# Hepatocyte-specific Atg7 knockout versus control: mouse liver cytoplasmic proteome [1-268 of 2149]

ATG7 is the E1-like enzyme needed for LC3 lipidation and autophagosome formation, so deleting it with albumin-Cre abolishes autophagy in hepatocytes. Without autophagy the cargo receptor p62 builds up in phase-separated bodies that trap KEAP1, which releases the transcription factor NRF2 and switches on antioxidant genes. Cytoplasmic extracts of knockout and Cre-negative control livers were compared.

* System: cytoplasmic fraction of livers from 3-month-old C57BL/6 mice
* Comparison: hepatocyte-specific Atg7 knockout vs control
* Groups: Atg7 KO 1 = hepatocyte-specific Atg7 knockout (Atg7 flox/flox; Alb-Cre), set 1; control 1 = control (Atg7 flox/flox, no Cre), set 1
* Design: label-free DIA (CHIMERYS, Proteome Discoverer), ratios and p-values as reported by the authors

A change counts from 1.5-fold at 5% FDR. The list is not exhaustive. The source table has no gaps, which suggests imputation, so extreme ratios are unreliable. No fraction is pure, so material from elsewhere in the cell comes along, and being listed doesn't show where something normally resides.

Of 6599 proteins compared, 1571 were higher and 578 lower in “Atg7 KO 1” than in “control 1”.

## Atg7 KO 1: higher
gene	accession	protein	factor
Rsad2	Q8CBB9	S-adenosylmethionine-dependent nucleotide dehydratase RSAD2	87-fold
Trim16	Q99PP9	Tripartite motif-containing protein 16	73-fold
Sfn	O70456	14-3-3 protein sigma	68-fold
Map1lc3a	Q91VR7	Microtubule-associated protein 1 light chain 3 alpha	60-fold
Ly6d	P35459	Lymphocyte antigen 6D	57-fold
Gstp2	P46425	Glutathione S-transferase P 2	51-fold
Slc1a4	O35874	Neutral amino acid transporter A	50-fold
Oas1a	P11928	2'-5'-oligoadenylate synthase 1A	50-fold
Ifit1	Q64282	Antiviral innate immune response effector IFIT1	48-fold
Il1rn	P25085	Interleukin-1 receptor antagonist protein	44-fold
Gstm3	P19639	Glutathione S-transferase Mu 3	43-fold
Spp1	P10923	Osteopontin	41-fold
Pls1	Q3V0K9	Plastin-1	40-fold
Gipc2	Q9Z2H7	PDZ domain-containing protein GIPC2	38-fold
Ifit2	Q64112	Interferon-induced protein with tetratricopeptide repeats 2	38-fold
Oasl2	Q9Z2F2	2'-5'-oligoadenylate synthase-like protein 2	36-fold
Vav1	P27870	Proto-oncogene vav	33-fold
Cd63	P41731	CD63 antigen	32-fold
Pygb	Q8CI94	Glycogen phosphorylase, brain form	32-fold
Tgfbr1	Q64729	TGF-beta receptor type-1	31-fold
Oasl1	Q8VI94	2'-5'-oligoadenylate synthase-like protein 1	31-fold
Ctps1	P70698	CTP synthase 1	30-fold
Slc25a24	Q8BMD8	Mitochondrial adenyl nucleotide antiporter SLC25A24	30-fold
Them6	Q80ZW2	Protein THEM6	30-fold
Mthfd1l	Q3V3R1	Monofunctional C1-tetrahydrofolate synthase, mitochondrial	29-fold
Lcn2	P11672	Neutrophil gelatinase-associated lipocalin	29-fold
Fgd3	O88842	FYVE, RhoGEF and PH domain-containing protein 3	29-fold
Golm1	Q91XA2	Golgi membrane protein 1	27-fold
Nqo1	Q64669	NAD(P)H dehydrogenase [quinone] 1	27-fold
Sting1	Q3TBT3	Stimulator of interferon genes protein	27-fold
Pafah1b3	Q61205	Platelet-activating factor acetylhydrolase IB subunit alpha1	26-fold
Itga3	Q62470	Integrin alpha-3	26-fold
Osbpl3	Q9DBS9	Oxysterol-binding protein-related protein 3	24-fold
Pdzk1ip1	Q9CQH0	PDZK1-interacting protein 1	24-fold
Ugt1a7	Q6ZQM8	UDP-glucuronosyltransferase 1A7	23-fold
Slc1a1	P51906	Excitatory amino acid transporter 3	23-fold
Slc39a4	Q78IQ7	Zinc transporter ZIP4	22-fold
Tspan8	Q8R3G9	Tetraspanin-8	21-fold
S100a11	P50543	Protein S100-A11	20-fold
Anxa13	Q99JG3	Annexin A13	20-fold
Abcc4	E9Q236	ATP-binding cassette sub-family C member 4	20-fold
Tuba8	Q9JJZ2	Tubulin alpha-8 chain	20-fold
Fkbp7	O54998	Peptidyl-prolyl cis-trans isomerase FKBP7	19-fold
Aldh1a2	Q62148	Retinal dehydrogenase 2	19-fold
Cd74	P04441	H-2 class II histocompatibility antigen gamma chain	19-fold
Cdhr5	Q8VHF2	Cadherin-related family member 5	19-fold
Rpia	P47968	Ribose-5-phosphate isomerase	18-fold
Ino80b	Q99PT3	INO80 complex subunit B	18-fold
Calcoco1	Q8CGU1	Calcium-binding and coiled-coil domain-containing protein 1	18-fold
Oas3	Q8VI93	2'-5'-oligoadenylate synthase 3	18-fold
Arhgef16	Q3U5C8	Rho guanine nucleotide exchange factor 16	18-fold
Hebp2	Q9WU63	Heme-binding protein 2	18-fold
Mogat2	Q80W94	2-acylglycerol O-acyltransferase 2	18-fold
Cmpk2	Q3U5Q7	UMP-CMP kinase 2, mitochondrial	17-fold
Isg15	Q64339	Ubiquitin-like protein ISG15	17-fold
Cyba	Q61462	Cytochrome b-245 light chain	17-fold
Tbc1d23	Q8K0F1	TBC1 domain family member 23	17-fold
Krt19	P19001	Keratin, type I cytoskeletal 19	17-fold
Ppic	P30412	Peptidyl-prolyl cis-trans isomerase C	16-fold
Gpx7	Q99LJ6	Glutathione peroxidase 7	16-fold
Spats2l	Q91WJ7	SPATS2-like protein	16-fold
Naip2	Q9QUK4	Baculoviral IAP repeat-containing protein 1b	16-fold
Ak1	Q9R0Y5	Adenylate kinase isoenzyme 1	15-fold
Fam241b	Q9D882	Protein FAM241B	15-fold
Ca13	Q9D6N1	Carbonic anhydrase 13	15-fold
Tmem263	Q9DAM7	Transmembrane protein 263	15-fold
Abr	Q5SSL4	Active breakpoint cluster region-related protein	15-fold
Rex1bd	Q9CYZ6	Required for excision 1-B domain-containing protein	15-fold
Akr1b7	P21300	Aldo-keto reductase family 1 member B7	15-fold
Lmnb1	P14733	Lamin-B1	14-fold
Pgd	Q9DCD0	6-phosphogluconate dehydrogenase, decarboxylating	14-fold
Wipf3	P0C7L0	WAS/WASL-interacting protein family member 3	14-fold
Ppm1h	Q3UYC0	Protein phosphatase 1H	14-fold
Tagln3	Q9R1Q8	Transgelin-3	14-fold
Il36g	Q8R460	Interleukin-36 gamma	14-fold
Lpcat2	Q8BYI6	Lysophosphatidylcholine acyltransferase 2	14-fold
Zbp1	Q9QY24	Z-DNA-binding protein 1	14-fold
Tmx4	Q8C0L0	Thioredoxin-related transmembrane protein 4	14-fold
Reep4	Q8K072	Receptor expression-enhancing protein 4	14-fold
Nucb2	P81117	Nucleobindin-2	13-fold
Phgdh	Q61753	D-3-phosphoglycerate dehydrogenase	13-fold
Nbr1	P97432	Next to BRCA1 gene 1 protein	13-fold
Htatip2	Q9Z2G9	Protein HTATIP2	13-fold
Smad3	Q8BUN5	Mothers against decapentaplegic homolog 3	13-fold
Mcm3	P25206	DNA replication licensing factor MCM3	13-fold
Capg	P24452	Macrophage-capping protein	13-fold
Sms	P97355	Spermine synthase	13-fold
Gca	Q8VC88	Grancalcin	13-fold
Tmem41a	Q9D8U2	Transmembrane protein 41A	13-fold
Ccpg1	Q640L3	Cell cycle progression protein 1	13-fold
Rassf2	Q8BMS9	Ras association domain-containing protein 2	12-fold
Rab3d	P35276	Ras-related protein Rab-3D	12-fold
Ptgr1	Q91YR9	Prostaglandin reductase 1	12-fold
Ubxn8	Q9QZ49	UBX domain-containing protein 8	12-fold
Tmem43	Q9DBS1	Transmembrane protein 43	12-fold
Prkar2b	P31324	cAMP-dependent protein kinase type II-beta regulatory subunit	12-fold
Bgn	P28653	Biglycan	12-fold
Ctps2	P70303	CTP synthase 2	12-fold
Myof	Q69ZN7	Myoferlin	12-fold
Uap1l1	Q3TW96	UDP-N-acetylhexosamine pyrophosphorylase-like protein 1	12-fold
Ano10	Q8BH79	Anoctamin-10	12-fold
Epcam	Q99JW5	Epithelial cell adhesion molecule	11-fold
Srd5a3	Q9WUP4	Polyprenal reductase	11-fold
Pros1	Q08761	Vitamin K-dependent protein S	11-fold
Ifi27l2b	Q8VC49	Interferon alpha-inducible protein 27-like protein 2B	11-fold
Unc119b	Q8C4B4	Protein unc-119 homolog B	11-fold
Spon2	Q8BMS2	Spondin-2	11-fold
Hk2	O08528	Hexokinase-2	11-fold
Casp12	O08736	Caspase-12	11-fold
Pcolce	Q61398	Procollagen C-endopeptidase enhancer 1	11-fold
Dpt	Q9QZZ6	Dermatopontin	11-fold
Slc25a17	O70579	Peroxisomal membrane protein PMP34	11-fold
Heph	Q9Z0Z4	Hephaestin	11-fold
Cyp2a5	P20852	Cytochrome P450 2A5	11-fold
Nudt18	Q3U2V3	8-oxo-dGDP phosphatase NUDT18	11-fold
Gnpda2	Q9CRC9	Glucosamine-6-phosphate deaminase 2	11-fold
Tcf25	Q8R3L2	Ribosome quality control complex subunit TCF25	11-fold
Efemp2	Q9WVJ9	EGF-containing fibulin-like extracellular matrix protein 2	11-fold
Gstm4	Q8R5I6	Glutathione S-transferase Mu 4	10-fold
Mpeg1	A1L314	Macrophage-expressed gene 1 protein	10-fold
Pdp1	Q3UV70	[Pyruvate dehydrogenase [acetyl-transferring]]-phosphatase 1, mitochondrial	10-fold
Ace	P09470	Angiotensin-converting enzyme	10-fold
Sort1	Q6PHU5	Sortilin	10-fold
Smap	Q9R0P4	Small acidic protein	10-fold
Rnf141	Q99MB7	RING finger protein 141	10-fold
Sowahb	Q8BZW2	Ankyrin repeat domain-containing protein SOWAHB	10-fold
Gdpd1	Q9CRY7	Lysophospholipase D GDPD1	10-fold
Tes	P47226	Testin	10-fold
Ces2c	Q91WG0	Acylcarnitine hydrolase	10-fold
Ireb2	Q811J3	Iron-responsive element-binding protein 2	10-fold
Clec7a	Q6QLQ4	C-type lectin domain family 7 member A	10-fold
Pcnp	Q6P8I4	PEST proteolytic signal-containing nuclear protein	10-fold
Nudt13	Q8JZU0	NAD(P)H pyrophosphatase NUDT13, mitochondrial	9.9-fold
Mrc2	Q64449	C-type mannose receptor 2	9.8-fold

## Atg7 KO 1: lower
gene	accession	description	factor
Notch1	Q01705	Neurogenic locus notch homolog protein 1	91-fold
Sult2a8	Q8BGL3	Sulfotransferase 2A8	83-fold
Cdo1	P60334	Cysteine dioxygenase type 1	83-fold
Mup3	P04939	Major urinary protein 3	71-fold
Mup2	P11589	Major urinary protein 2	67-fold
Cyp2c54	Q6XVG2	Cytochrome P450 2C54	62-fold
Drp2	Q05AA6	Dystrophin-related protein 2	43-fold
Cyp2c37	P56654	Cytochrome P450 2C37	38-fold
Tmem256	Q5F285	Transmembrane protein 256	29-fold
Slc22a27	Q76M72	Solute carrier family 22 member 27	22-fold
Ca14	Q9WVT6	Carbonic anhydrase 14	21-fold
Cyp4a10	O88833	Cytochrome P450 4A10	20-fold
Slc1a2	P43006	Excitatory amino acid transporter 2	20-fold
Oat	P29758	Ornithine aminotransferase, mitochondrial	20-fold
Timd4	Q6U7R4	T-cell immunoglobulin and mucin domain-containing protein 4	20-fold
Hamp2	Q80T19	Hepcidin-2	15-fold
Adh4	Q9QYY9	All-trans-retinol dehydrogenase [NAD(+)] ADH4	13-fold
Cyp2c50	Q91X77	Cytochrome P450 2C50	13-fold
Herpud1	Q9JJK5	Homocysteine-responsive endoplasmic reticulum-resident ubiquitin-like domain member 1 protein	11-fold
Ca3	P16015	Carbonic anhydrase 3	11-fold
Dpyd	Q8CHR6	Dihydropyrimidine dehydrogenase [NADP(+)]	10-fold
Aspa	Q8R3P0	Aspartoacylase	10-fold
Tppp	Q7TQD2	Tubulin polymerization-promoting protein	10-fold
Lhpp	Q9D7I5	Phospholysine phosphohistidine inorganic pyrophosphate phosphatase	10-fold
Acot1	O55137	Acyl-coenzyme A thioesterase 1	9.7-fold
Hyal1	Q91ZJ9	Hyaluronidase-1	9.6-fold
Slc10a1	O08705	Hepatic sodium/bile acid cotransporter	9.1-fold
Retsat	Q64FW2	All-trans-retinol 13,14-reductase	8.9-fold
Cd163	Q2VLH6	Scavenger receptor cysteine-rich type 1 protein M130	8.5-fold
Rdh5	O55240	Retinol dehydrogenase 5	8.3-fold
Mecp2	Q9Z2D6	Methyl-CpG-binding protein 2	8.3-fold
Slc25a25	A2ASZ8	Mitochondrial adenyl nucleotide antiporter SLC25A25	7.6-fold
Paqr9	Q6TCG2	Membrane progesterone receptor epsilon	7.3-fold
Ppp1r3b	Q8C767	Protein phosphatase 1 regulatory subunit 3B	6.9-fold
Hal	P35492	Histidine ammonia-lyase	6.8-fold
Glul	P15105	Glutamine synthetase	6.7-fold
Cyp2c40	P56657	Cytochrome P450 2C40	6.7-fold
Slc2a9	Q3T9X0	Solute carrier family 2, facilitated glucose transporter member 9	6.6-fold
Slc43a1	Q8BSM7	Large neutral amino acids transporter small subunit 3	6.6-fold
Ubtf	P25976	Nucleolar transcription factor 1	6.3-fold
Gjb2	Q00977	Gap junction beta-2 protein	6.2-fold
Cmah	Q61419	Cytidine monophosphate-N-acetylneuraminic acid hydroxylase	5.9-fold
Cd300lg	Q1ERP8	CMRF35-like molecule 9	5.9-fold
Atg7	Q9D906	Ubiquitin-like modifier-activating enzyme ATG7	5.7-fold
Slc16a2	O70324	Monocarboxylate transporter 8	5.7-fold
Slc6a12	P31651	Sodium- and chloride-dependent betaine transporter	5.7-fold
Nat8f1	Q9JIZ0	N-acetyltransferase 8F1	5.6-fold
Slc25a21	Q8BZ09	Mitochondrial 2-oxodicarboxylate carrier	5.6-fold
Nectin3	Q9JLB9	Nectin-3	5.5-fold
Galc	P54818	Galactocerebrosidase	5.3-fold
Atp11c	Q9QZW0	Phospholipid-transporting ATPase 11C	5.3-fold
Atp5pf	P97450	ATP synthase peripheral stalk subunit F6, mitochondrial	5.3-fold
Cradd	O88843	Death domain-containing protein CRADD	5.2-fold
Upb1	Q8VC97	Beta-ureidopropionase	5.2-fold
Tmem186	Q9CR76	Transmembrane protein 186	5.2-fold
Ndufaf1	Q9CWX2	Complex I intermediate-associated protein 30, mitochondrial	5.2-fold
Ass1	P16460	Argininosuccinate synthase	5.1-fold
Ptprd	Q64487	Receptor-type tyrosine-protein phosphatase delta	5.1-fold
Acox1	Q9R0H0	Peroxisomal acyl-coenzyme A oxidase 1	5.1-fold
Atg16l1	Q8C0J2	Autophagy-related protein 16-1	4.9-fold
Rgn	Q64374	Regucalcin	4.9-fold
Slc38a3	Q9DCP2	Sodium-coupled neutral amino acid transporter 3	4.8-fold
Slco2b1	Q8BXB6	Solute carrier organic anion transporter family member 2B1	4.8-fold
Sdc4	O35988	Syndecan-4	4.8-fold
Lgals9	O08573	Galectin-9	4.8-fold
Parp1	P11103	Poly [ADP-ribose] polymerase 1	4.7-fold
Enpp1	P06802	Ectonucleotide pyrophosphatase/phosphodiesterase family member 1	4.7-fold
Cyp2c29	Q64458	Cytochrome P450 2C29	4.6-fold
Enpep	P16406	Glutamyl aminopeptidase	4.5-fold
Ces3a	Q63880	Carboxylesterase 3A	4.5-fold
Abcb11	Q9QY30	Bile salt export pump	4.4-fold
Slc2a2	P14246	Solute carrier family 2, facilitated glucose transporter member 2	4.4-fold
Mgll	O35678	Monoglyceride lipase	4.4-fold
Slc30a10	Q3UVU3	Calcium/manganese antiporter SLC30A10	4.4-fold
Fabp1	P12710	Fatty acid-binding protein, liver	4.3-fold
Bdh2	Q8JZV9	Dehydrogenase/reductase SDR family member 6	4.3-fold
Cyp2j5	O54749	Cytochrome P450 2J5	4.3-fold
Paxx	Q8K0Y7	Protein PAXX	4.3-fold
Necab1	Q8BG18	N-terminal EF-hand calcium-binding protein 1	4.2-fold
Ech1	O35459	Delta(3,5)-Delta(2,4)-dienoyl-CoA isomerase, mitochondrial	4.2-fold
Ndufa3	Q9CQ91	NADH dehydrogenase [ubiquinone] 1 alpha subcomplex subunit 3	4.2-fold
Ninj1	O70131	Ninjurin-1	4.2-fold
Slc22a1	O08966	Solute carrier family 22 member 1	4.1-fold
Cyp3a25	O09158	Cytochrome P450 3A25	4.1-fold
Rai14	Q9EP71	Ankycorbin	4.1-fold
Mtfp1	Q9CRB8	Mitochondrial fission process protein 1	4.1-fold
Pck1	Q9Z2V4	Phosphoenolpyruvate carboxykinase, cytosolic [GTP]	4-fold
Lifr	P42703	Leukemia inhibitory factor receptor	4-fold
Suox	Q8R086	Sulfite oxidase, mitochondrial	4-fold
Atg5	Q99J83	Autophagy protein 5	4-fold
Dio1	Q61153	Type I iodothyronine deiodinase	4-fold
Ece1	Q4PZA2	Endothelin-converting enzyme 1	3.9-fold
Igfbp2	P47877	Insulin-like growth factor-binding protein 2	3.9-fold
Tmem126b	Q9D1R1	Complex I assembly factor TMEM126B, mitochondrial	3.9-fold
Fn3k	Q9ER35	Fructosamine-3-kinase	3.9-fold
Magix	Q4KL35	PDZ domain-containing protein MAGIX	3.8-fold
Mtss1	Q8R1S4	Protein MTSS 1	3.8-fold
Septin10	Q8C650	Septin-10	3.8-fold
Abcc6	Q9R1S7	ATP-binding cassette sub-family C member 6	3.8-fold
Urad	Q283N4	2-oxo-4-hydroxy-4-carboxy-5-ureidoimidazoline decarboxylase	3.8-fold
Pdk1	Q8BFP9	[Pyruvate dehydrogenase (acetyl-transferring)] kinase isozyme 1, mitochondrial	3.8-fold
Slc29a1	Q9JIM1	Equilibrative nucleoside transporter 1	3.8-fold
Cyp3a11	Q64459	Cytochrome P450 3A11	3.7-fold
Ptprf	A2A8L5	Receptor-type tyrosine-protein phosphatase F	3.7-fold
Hpd	P49429	4-hydroxyphenylpyruvate dioxygenase	3.7-fold
Inmt	P40936	Indolethylamine N-methyltransferase	3.6-fold
Sfxn5	Q925N0	Sideroflexin-5	3.6-fold
Tat	Q8QZR1	Tyrosine aminotransferase	3.6-fold
Slc38a4	Q8R1S9	Sodium-coupled neutral amino acid transporter 4	3.6-fold
Dpp4	P28843	Dipeptidyl peptidase 4	3.6-fold
Asgr2	P24721	Asialoglycoprotein receptor 2	3.5-fold
Zhx3	Q8C0Q2	Zinc fingers and homeoboxes protein 3	3.5-fold
Lias	Q99M04	Lipoyl synthase, mitochondrial	3.5-fold
Sirt4	Q8R216	NAD-dependent protein lipoamidase sirtuin-4, mitochondrial	3.4-fold
Csrp3	P50462	Cysteine and glycine-rich protein 3	3.4-fold
Cyp2c39	P56656	Cytochrome P450 2C39	3.4-fold
Ceacam1	P31809	Cell adhesion molecule CEACAM1	3.4-fold
Sult1b1	Q9QWG7	Sulfotransferase 1B1	3.4-fold
Dgat2	Q9DCV3	Diacylglycerol O-acyltransferase 2	3.4-fold
Mtatp6	P00848	ATP synthase F(0) complex subunit a	3.4-fold
Ecm1	Q61508	Extracellular matrix protein 1	3.4-fold
Rxra	P28700	Retinoic acid receptor RXR-alpha	3.4-fold
Daam1	Q8BPM0	Disheveled-associated activator of morphogenesis 1	3.3-fold
Cps1	Q8C196	Carbamoyl-phosphate synthase [ammonia], mitochondrial	3.3-fold
Kmo	Q91WN4	Kynurenine 3-monooxygenase	3.3-fold
Slc6a13	P31649	Sodium- and chloride-dependent GABA transporter 2	3.3-fold
Abca6	Q8K441	ATP-binding cassette sub-family A member 6	3.3-fold
Pdzk1	Q9JIL4	Na(+)/H(+) exchange regulatory cofactor NHE-RF3	3.3-fold
Ttyh2	Q3TH73	Protein tweety homolog 2	3.3-fold
Bckdhb	Q6P3A8	2-oxoisovalerate dehydrogenase subunit beta, mitochondrial	3.3-fold
Macrod1	Q922B1	ADP-ribose glycohydrolase MACROD1	3.3-fold
Mat1a	Q91X83	S-adenosylmethionine synthase isoform type-1	3.3-fold
Aqp9	Q9JJJ3	Aquaporin-9	3.3-fold
Adck5	Q80V03	Uncharacterized aarF domain-containing protein kinase 5	3.3-fold

NRF2 targets such as Gstm3 and Gstp2 rise strongly, as do interferon-stimulated proteins (Rsad2, Ifit1, Ifit2, Oas1a), reflecting the inflammation of these damaged livers. Major urinary proteins, several Cyp2c enzymes and Cdo1 fall, as do the Kupffer-cell markers Cd163 and Timd4. ATG7 is reduced rather than lost, as expected when only hepatocytes are targeted and other liver cells keep the gene.